# Sus scrofa Small nuclear ribonucleoprotein Sm D2 (SNRPD2)

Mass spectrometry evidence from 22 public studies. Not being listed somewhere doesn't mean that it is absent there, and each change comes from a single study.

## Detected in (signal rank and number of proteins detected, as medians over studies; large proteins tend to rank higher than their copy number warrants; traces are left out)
* longissimus dorsi muscle: no. 410 of 5100 (1 study)
* proximal colon: no. 460 of 3500 (1 study)
* pancreas: no. 690 of 6500 (2 studies, 340 to 1000)
* distal colon: no. 490 of 3200 (1 study)
* pancreatic ductal organoids: no. 810 of 8300 (1 study)
* peripheral blood mononuclear cells: no. 500 of 2800 (1 study)
* endometrium: no. 740 of 5100 (1 study)
* duodenum: no. 620 of 3500 (1 study)
* granulosa cells: no. 650 of 3700 (2 studies, 530 to 760)
* jejunum: no. 660 of 3500 (1 study)
* glomerulus: no. 420 of 1400 (1 study)
* airway leukocytes: no. 580 of 2400 (1 study)
* lung: no. 910 of 4600 (1 study)
* anterior pituitary cells: no. 1200 of 6400 (1 study)
* liver: no. 990 of 3700 (2 studies, 730 to 1300)
* pituitary gland: no. 1300 of 6400 (1 study)
* IPEC-J2 cells (Sus scrofa with Salmonella enterica): no. 770 of 2100 (1 study)
* lung: no. 950 of 2400 (1 study)
* ileum: no. 1200 of 3300 (1 study)
* IPEC-J2 cells: no. 920 of 2000 (1 study)
* cecum: no. 1200 of 3500 (1 study)
* stomach pylorus: no. 1200 of 3000 (1 study)
* lung lower lobe: no. 1300 of 3200 (1 study)
* lung upper lobe: no. 1300 of 2900 (1 study)
* stomach fundus: no. 1200 of 2400 (1 study)
* kidney: no. 1500 of 3300 (1 study)
* breast: no. 1200 of 2200 (1 study)
* cerebral cortex: no. 2000 of 4600 (1 study)
* caudate nucleus: no. 2100 of 5100 (1 study)
* skeletal muscle: no. 2000 of 3000 (1 study)

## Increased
* Duchenne muscular dystrophy model (DMD exon 52 deletion) vs wild type — skeletal muscle (tibialis cranialis) of 3.5-month-old pigs — 1.6-fold (n=3)

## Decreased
* 6 months vs 0 months old, large-body Lijiang pigs — longissimus dorsi muscle of large-body Lijiang pigs — 2.4-fold (n=3)
* 6 months vs 0 months old, small-body Lijiang pigs — longissimus dorsi muscle of small-body Lijiang pigs — 2.9-fold (n=3)